# Succinate dehydrogenase complex assembly factor 4 (SMAP1), Macaca mulatta

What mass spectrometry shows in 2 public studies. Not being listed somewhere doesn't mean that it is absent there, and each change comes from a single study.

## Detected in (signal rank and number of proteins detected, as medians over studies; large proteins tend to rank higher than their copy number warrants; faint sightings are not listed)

* supramarginal gyrus | #1400 of 6200 (1 study)
* hippocampus | #1400 of 5800 (1 study)
* superior temporal gyrus | #1500 of 6000 (1 study)
* frontal pole | #1600 of 6000 (1 study)
* primary visual cortex | #730 of 1200 (1 study)
* entorhinal cortex | #870 of 1300 (1 study)
* uterus | #1700 of 4800 (1 study)
* hypothalamus | #2000 of 6100 (1 study)
* stomach | #2200 of 6600 (1 study)
* duodenum | #2200 of 5900 (1 study)
* femoral vein | #1700 of 3300 (1 study)
* aortic arch | #2100 of 4800 (1 study)
* femoral artery | #1900 of 3500 (1 study)
* skin of back | #2400 of 5300 (1 study)
* kidney | #2600 of 5900 (1 study)
* adrenal gland | #2900 of 7100 (1 study)
* carotid artery | #2300 of 4500 (1 study)
* pancreas | #2800 of 5300 (1 study)
* fallopian tube | #3100 of 6400 (1 study)
* ileocecum | #2900 of 5300 (1 study)
* liver | #2800 of 4900 (1 study)
* thyroid gland | #3100 of 5000 (1 study)
* spleen | #3700 of 6400 (1 study)
* cecum | #3800 of 6500 (1 study)
* thymus | #3900 of 6800 (1 study)
* lung | #3800 of 6200 (1 study)
* pituitary gland | #4400 of 7200 (1 study)